Title: OSJNBa0042I09.24 (Nicotinate phosphoribosyltransferase), Oryza sativa

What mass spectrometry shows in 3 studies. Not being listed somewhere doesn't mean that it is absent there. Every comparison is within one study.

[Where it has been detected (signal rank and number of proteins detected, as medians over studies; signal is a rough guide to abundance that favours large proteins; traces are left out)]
- seed; #3200 of 6000 (1 study)
- leaf; #4600 of 7800 (3 studies, 2400 to 4700)

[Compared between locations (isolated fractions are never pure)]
- Oryza sativa; seed vs leaf: 1.6x lower (n=3)